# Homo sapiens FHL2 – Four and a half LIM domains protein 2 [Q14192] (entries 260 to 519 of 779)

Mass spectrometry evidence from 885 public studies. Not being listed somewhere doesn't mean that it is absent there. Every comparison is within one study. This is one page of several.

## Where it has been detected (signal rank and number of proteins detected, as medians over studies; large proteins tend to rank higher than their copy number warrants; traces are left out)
* VL-17A cells | #1500 of 6100 (1 study)
* prostate | #1300 of 4700 (2 studies, 590 to 2000)
* HFF-1 cells (Homo sapiens with Human betaherpesvirus 5) | #1300 of 5100 (1 study)
* U-87 MG cells | #1600 of 7400 (3 studies, 1300 to 1700)
* K029A cells | #1600 of 6600 (1 study)
* pericytes (Homo sapiens with Human immunodeficiency virus 1 with Severe acute respiratory syndrome coronavirus 2) | #1600 of 6500 (1 study)
* lung adenocarcinoma cells | #1600 of 7100 (2 studies, 1000 to 2200)
* HaCaT cells | #1400 of 4900 (6 studies, 720 to 2500)
* carotid artery | #900 of 2200 (1 study)
* colorectal tumor | #1200 of 4000 (5 studies, 640 to 2200)
* KM12 cells | #1600 of 6700 (1 study)
* A549 cells (Homo sapiens with Simian adenovirus Y25 with Severe acute respiratory syndrome coronavirus 2) | #1600 of 6400 (1 study)
* SUM159PT cells | #1500 of 6000 (4 studies, 1100 to 3500)
* kidney tubulointerstitium | #1600 of 6800 (1 study)
* HEL cells | #1400 of 5500 (1 study)
* SW620 cells | #1600 of 6700 (4 studies, 1500 to 4400)
* endometrial stromal cells | #700 of 1300 (1 study)
* A549 cells (Homo sapiens with Human adenovirus C serotype 5) | #1500 of 5600 (1 study)
* skin tumor | #1600 of 6500 (1 study)
* breast | #1300 of 4200 (4 studies, 670 to 2300)
* synovial membrane | #1700 of 7000 (1 study)
* myospheres | #1000 of 2500 (1 study)
* placental villi (Homo sapiens with Zika virus) | #1100 of 3200 (1 study)
* SW1990 cells | #1700 of 7000 (1 study)
* PEO1 cells | #1600 of 6300 (1 study)
* Hs 766T cells | #1000 of 2400 (2 studies, 800 to 1200)
* colon | #1400 of 4400 (6 studies, 810 to 2400)
* EBC-1 cells | #1700 of 7100 (1 study)
* intestinal epithelial cell monolayers | #1500 of 5500 (1 study)
* iPSC-derived astrocytes (Homo sapiens with JC polyomavirus) | #1800 of 7600 (1 study)
* nasal epithelium ALI culture (Homo sapiens with Severe acute respiratory syndrome coronavirus 2) | #1400 of 4300 (1 study)
* keratinocytes | #1300 of 4100 (6 studies, 340 to 1700)
* coronary artery | #620 of 880 (1 study)
* HFE145 cells | #1000 of 2400 (1 study)
* pancreas | #1600 of 6300 (2 studies, 1600 to 1700)
* VM-Cub-1 cells | #1000 of 2400 (1 study)
* skin organoid epidermis | #1800 of 7100 (1 study)
* RMG-1 cells | #1000 of 2500 (1 study)
* head and neck squamous cell carcinoma tumor | #2000 of 9200 (1 study)
* pericytes (Homo sapiens with Severe acute respiratory syndrome coronavirus 2) | #1700 of 6500 (1 study)
* LS174T cells | #1500 of 4700 (2 studies, 1400 to 1500)
* dermal microvascular endothelial cells | #1700 of 6700 (2 studies, 1300 to 2200)
* adrenal gland | #1700 of 6300 (3 studies, 1300 to 1700)
* SK-MEL-2 cells | #1700 of 6600 (1 study)
* craniopharyngioma | #1300 of 3600 (1 study)
* LM3 cells | #1600 of 5300 (1 study)
* SW480 cells | #1800 of 6700 (8 studies, middle half 1400 to 2000)
* appendix | #960 of 2000 (1 study)
* BT-549 cells | #1800 of 7000 (3 studies, 1500 to 2200)
* 3D bone model | #1200 of 3300 (1 study)
* iPSC-derived astrocytes | #1800 of 6800 (4 studies, 930 to 3200)
* MDA-MB-231 cells | #1500 of 4700 (30 studies, middle half 1200 to 2000)
* HEK293A cells | #1400 of 4400 (1 study)
* iPSC-derived cardioids | #1500 of 4600 (1 study)
* aortic valve | #1400 of 3800 (1 study)
* H1792 cells | #1200 of 2900 (1 study)
* nasal epithelium ALI culture | #1500 of 4300 (1 study)
* BT40 cells | #1500 of 4600 (1 study)
* BT-20 cells | #1700 of 6000 (2 studies, 1100 to 2300)
* NCI-H1650 cells | #1300 of 3300 (1 study)
* MFM223 and MDA-MB-231 cells | #1900 of 6900 (1 study)
* dermal lymphatic endothelial cells | #1500 of 4600 (1 study)
* jejunal enteroids | #1800 of 6700 (1 study)
* HFFF2 cells (Homo sapiens with Human betaherpesvirus 5) | #1800 of 6800 (1 study)
* HEL92.1.7 cells | #1700 of 5800 (1 study)
* fibroblastic foci | #1200 of 2700 (1 study)
* AsPC-1 cells | #1400 of 4000 (3 studies, 620 to 1800)
* proximal colon | #910 of 1600 (1 study)
* distal colon | #920 of 1600 (1 study)
* A549 cells | #1900 of 6300 (26 studies, middle half 1100 to 2500)
* hCMEC/D3 cells | #1700 of 5500 (2 studies, 1300 to 2100)
* iPSC-derived myoblasts | #1800 of 5700 (1 study)
* nasal mucosa | #1500 of 4000 (1 study)
* hTERT-BJ-5ta fibroblasts | #1100 of 2300 (1 study)
* glioblastoma stem cells | #1400 of 3400 (1 study)
* colon cancer cells | #1800 of 6100 (1 study)
* DKFZ-BT40 cells | #1800 of 5600 (1 study)
* SU.86.86 cells | #2100 of 7900 (1 study)
* DLD-1 cells | #1500 of 3800 (9 studies, middle half 1100 to 2200)
* liver sinusoidal endothelial cells | #2000 of 6800 (1 study)
* OE33 cells | #1600 of 4600 (2 studies, 1400 to 1900)
* KM12SM cells | #2000 of 6700 (1 study)
* Huh7 cells | #2100 of 7400 (7 studies, 770 to 5100)
* cultured cancer cells | #2200 of 8300 (1 study)
* kidney cortex | #1700 of 4600 (2 studies, 1300 to 2000)
* retinal pigment epithelium | #2100 of 7100 (1 study)
* breast tumor | #1600 of 4400 (6 studies, 740 to 3400)
* epidermal keratinocytes | #1200 of 2600 (2 studies, 580 to 1900)
* H1299 cells | #2100 of 7300 (3 studies, 1900 to 2800)
* CaOV3 cells | #1800 of 5000 (1 study)
* MCF7 and T47D cells | #2200 of 7400 (1 study)
* KM12C cells | #2100 of 6800 (1 study)
* MelJuSo cells | #2100 of 6700 (1 study)
* kidney tubules | #1800 of 5000 (1 study)
* HCT116 cells | #1900 of 5700 (27 studies, middle half 1300 to 2300)
* terminal ileum | #990 of 1500 (1 study)
* articular chondrocytes | #1600 of 4000 (2 studies, 290 to 2900)
* NT2-D1 cells | #1800 of 4800 (1 study)
* skin | #1500 of 3400 (9 studies, middle half 1400 to 1700)
* WM239A cells | #2200 of 7200 (1 study)
* HT-29 cells | #2300 of 7500 (5 studies, 1100 to 4000)
* NCI-H2030 cells | #2000 of 5600 (2 studies, 1100 to 2900)
* pleura | #2000 of 5500 (1 study)
* pancreatic ductal adenocarcinoma cells | #1000 of 1400 (1 study)
* induced pluripotent stem cells | #2300 of 7800 (13 studies, middle half 2100 to 3500)
* RD cells (Homo sapiens with Enterovirus A71) | #1300 of 2600 (1 study)
* LN-18 cells | #1300 of 2300 (1 study)
* tumor interstitial fluid | #1300 of 2200 (1 study)
* mammary epithelial and breast cancer cell lines | #1700 of 4300 (1 study)
* SCC-25 cells | #1500 of 3300 (1 study)
* lymph node | #1200 of 2000 (1 study)
* OVCAR-3 cells | #2300 of 7300 (3 studies, 930 to 3600)
* jejunal enterocytes | #2100 of 6200 (1 study)
* lung | #2000 of 5800 (5 studies, 1100 to 3600)
* blood platelets | #1700 of 4100 (1 study)
* prostate cancer organoids | #2300 of 7100 (1 study)
* 143B cells | #1800 of 4500 (1 study)
* amnion | #1200 of 2100 (1 study)
* MEG-01 cells | #2300 of 7300 (2 studies, 1800 to 2900)
* H4 cells | #2000 of 5100 (1 study)
* MKN cells | #1300 of 2200 (1 study)
* iPS cells | #2300 of 7100 (2 studies, 2100 to 2600)
* glioma stem cells | #2000 of 5300 (2 studies, 1700 to 2300)
* MIA PaCa-2 cells | #2100 of 5600 (10 studies, middle half 1400 to 2300)
* kidney | #1600 of 3200 (5 studies, 740 to 3900)
* A549 cells (Homo sapiens with Influenza A virus) | #2300 of 7100 (4 studies, 1300 to 2600)
* RERF-LC-KJ cells | #1600 of 3300 (1 study)
* PC-3 cells | #2300 of 6600 (8 studies, middle half 1700 to 2800)
* oral squamous cell carcinoma | #1900 of 4600 (1 study)
* PNT1A cells | #2100 of 5300 (1 study)
* cultured adipocytes | #2200 of 6000 (1 study)
* paraganglioma | #1700 of 3500 (1 study)
* BeWo b30 cells | #1800 of 4000 (1 study)
* CuFi-5 cells | #1800 of 3700 (1 study)
* LOUCY cells | #1800 of 3600 (1 study)
* colon goblet cells | #2400 of 6800 (1 study)
* Calu-3 cells (Homo sapiens with Severe acute respiratory syndrome coronavirus 2) | #2500 of 7400 (3 studies, 1500 to 3000)
* Calu-3 cells | #2600 of 7400 (2 studies, 1900 to 3200)
* ReN-derived astrocytes | #1400 of 2300 (1 study)
* thyroid | #1300 of 1900 (1 study)
* MCF10A cells | #2300 of 5600 (9 studies, middle half 1800 to 2700)
* platelets | #1800 of 3500 (3 studies, 790 to 2500)
* hematopoietic stem cells | #1800 of 3500 (1 study)
* RD cells | #2700 of 7700 (2 studies, 2200 to 3100)
* stem cell-derived cerebral organoids | #2300 of 5600 (1 study)
* embryoid bodies | #2600 of 7200 (1 study)
* left atrial appendage | #1400 of 2200 (1 study)
* colon submucosa/wall | #1700 of 3000 (1 study)
* jejunal mucosa | #2500 of 6400 (1 study)
* iPSC-derived retinal pigment epithelium | #2800 of 7600 (1 study)
* ascending colon | #1500 of 2300 (1 study)
* OKF6/TERT1 cells | #2100 of 4100 (1 study)
* OE19 cells | #1800 of 3200 (1 study)
* alveolar type 2 epithelial cells | #1700 of 2600 (1 study)
* 451Lu cells | #2000 of 4000 (1 study)
* ileum | #1900 of 3500 (1 study)
* A549-ACE2 cells (Homo sapiens with Severe acute respiratory syndrome-related coronavirus) | #2500 of 5700 (1 study)
* NCI-H838 cells | #1800 of 3100 (1 study)
* HL-60 cells | #2000 of 3800 (1 study)
* H1975 cells | #1800 of 3000 (1 study)
* OMM2.5 cells | #1900 of 3400 (1 study)
* brown adipocytes | #1800 of 3100 (1 study)
* SK-N-BE(2) cells (Homo sapiens with Human alphaherpesvirus 3) | #2500 of 5600 (1 study)
* SK-N-BE(2) cells | #2500 of 5600 (1 study)
* PC-3 and PC-3M cells | #1700 of 2600 (1 study)
* MOLM-13 cells | #2100 of 3800 (1 study)
* adipocytes | #1800 of 3000 (1 study)
* pancreatic neuroendocrine neoplasm | #2800 of 7000 (1 study)
* cancer cell lines | #2800 of 6900 (2 studies, 1900 to 3700)
* A375 cells | #2700 of 6100 (9 studies, middle half 2500 to 3400)
* A549-ACE2 cells (Homo sapiens with Severe acute respiratory syndrome coronavirus 2) | #2600 of 6000 (2 studies, 2400 to 2900)
* ACH-3P cells | #1700 of 2600 (1 study)
* TEX cells | #2800 of 6800 (1 study)
* Caco-2 cells (Homo sapiens with Severe acute respiratory syndrome coronavirus 2) | #2500 of 5200 (3 studies, 1800 to 2500)
* MCF7 cells | #3000 of 7300 (8 studies, middle half 2700 to 3600)
* H9 embryonic stem cells | #2300 of 4600 (1 study)
* SK-HEP-1 cells | #2100 of 3600 (1 study)
* iris | #1800 of 2800 (1 study)
* pheochromocytoma cells | #2100 of 3600 (1 study)
* LUHMES cells | #2400 of 4700 (2 studies, 2300 to 2500)
* melanoma | #3000 of 7300 (3 studies, 1100 to 4500)
* NIH:OVCAR-3 cells | #2500 of 4900 (1 study)
* LS1034 cells | #3100 of 7900 (1 study)
* tear fluid | #2000 of 3200 (2 studies, 1700 to 2200)
* SK-BR-3 cells | #2700 of 5700 (2 studies, 1500 to 3900)
* OVSAHO cells | #2500 of 5000 (1 study)
* A549-ACE2 cells | #2800 of 6000 (2 studies, 2500 to 3100)
* D283 Med cells | #3600 of 9600 (1 study)
* WPMY-1 cells | #2000 of 3100 (1 study)
* differentiated neural progenitor cells | #2800 of 5900 (1 study)
* GP2d cells | #2900 of 6200 (1 study)
* medulloblastoma | #3300 of 7700 (2 studies, 2200 to 4400)
* LM2 cells | #3200 of 7400 (1 study)
* embryonic stem cells | #3400 of 8100 (4 studies, 2500 to 4200)
* patient-derived tumoroids | #3100 of 6600 (1 study)
* EGI-1 cells | #2900 of 5800 (1 study)
* UT-7 cells | #3000 of 5900 (1 study)
* HFFF-TERT fibroblasts (Homo sapiens with human cytomegalovirus) | #3000 of 5800 (1 study)
* MDA-MB-231-LM2 cells | #2900 of 5600 (1 study)
* BE(2)-C cells | #3400 of 7400 (1 study)
* thyroid gland | #2500 of 4000 (1 study)
* HEK293 cells | #3400 of 7600 (18 studies, middle half 3000 to 3800)
* liver | #2700 of 4900 (10 studies, middle half 1900 to 3200)
* HSC-6 cells | #2200 of 3200 (1 study)
* rectal cancer | #2500 of 4000 (1 study)
* HEK293T cells (Homo sapiens with Severe acute respiratory syndrome coronavirus 2) | #2900 of 5200 (1 study)
* A2780 cells | #3500 of 7600 (2 studies, 2900 to 4100)
* SCaBER cells | #2900 of 5400 (1 study)
* exocrine pancreas parenchyma | #3100 of 5900 (1 study)
* iPSC-derived neurons | #3200 of 6300 (2 studies, 2600 to 3900)
* COR-L24 cells | #3800 of 8500 (1 study)
* MOLT-4 cells | #2900 of 5000 (1 study)
* HAP1 cells | #3400 of 7100 (9 studies, middle half 2900 to 3800)
* HEK293T cells | #3300 of 6300 (20 studies, middle half 2600 to 4000)
* RC-K8 cells | #3700 of 7800 (1 study)
* Jurkat cells | #3600 of 7500 (7 studies, 3400 to 5200)
* induced hepatocytes | #3200 of 5900 (1 study)
* midbrain organoids | #3300 of 6300 (1 study)
* neural stem cells | #3900 of 8400 (2 studies, 2900 to 4800)
* hippocampus | #2700 of 4100 (1 study)
* hippocampal graft (Homo sapiens with Mus musculus) | #3700 of 7600 (1 study)
* testis | #3300 of 5700 (1 study)
* SH-SY5Y cells | #3800 of 8000 (8 studies, middle half 3200 to 4200)
* telencephalic organoids | #3300 of 5900 (1 study)
* cerebral cortex | #3300 of 5600 (1 study)
* GSC456 glioblastoma stem cells | #3700 of 7000 (1 study)
* THP-1 cells | #3700 of 7100 (1 study)
* OV81.2 cells | #3700 of 7200 (1 study)
* iPSC-derived midbrain progenitor cells | #3600 of 6700 (1 study)
* SK-MEL-239 cells | #3100 of 4700 (1 study)
* cerebral organoids | #3300 of 5400 (1 study)
* blastocyst | #3400 of 5800 (1 study)
* Huh7 xenograft tumor (Homo sapiens with Mus musculus) | #3000 of 4400 (1 study)
* KBM-7 cells | #4000 of 7500 (1 study)
* Ishikawa cells | #3400 of 5400 (2 studies, 2600 to 4100)
* JJN-3 cells | #4300 of 8400 (1 study)
* THP-1 macrophages | #3900 of 7100 (1 study)
* HepG2 cells | #4000 of 7200 (9 studies, middle half 3100 to 5300)
* THP-1 macrophages (Homo sapiens with Vaccinia virus) | #4100 of 7200 (1 study)
* KYSE-270 cells | #4400 of 8300 (1 study)
* K562 cells | #4100 of 7000 (10 studies, middle half 3200 to 4300)
* medulloblastoma tumor | #4500 of 8300 (1 study)
* IGROV1 cells | #3500 of 5200 (1 study)
* iPSC-derived macrophages | #4700 of 9100 (1 study)
* iPSC-derived cardiac cells | #4100 of 6800 (1 study)
* Flp-In T-REx 293 cells | #4600 of 8300 (1 study)
* bone marrow plasma cells | #3900 of 5900 (1 study)
* NCI-H1975 cells | #4700 of 7900 (1 study)
* OV231 cells | #4400 of 7200 (1 study)
* peripheral blood mononuclear cells | #4200 of 6500 (2 studies, 3900 to 4600)
* hESC-derived organoids | #4600 of 7200 (1 study)
* Flp-In 293 cells | #5000 of 7700 (1 study)
* T-REx-293 cells | #5600 of 8900 (1 study)
* mobilized peripheral blood CD34+ cells | #5400 of 8300 (1 study)
* trophectoderm-like cells | #5600 of 8600 (1 study)
* prefrontal cortex | #5700 of 8500 (1 study)
* HEK293 Flp-In cells | #5900 of 8400 (1 study)

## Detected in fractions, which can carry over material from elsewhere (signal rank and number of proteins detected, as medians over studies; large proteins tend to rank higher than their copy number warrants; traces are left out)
* IMR-90 cells, insoluble fraction | #24 of 7300 (1 study)
* left ventricle, extracellular matrix | #29 of 190 (1 study)
* HUVEC, extracellular matrix deposit | #99 of 1700 (1 study)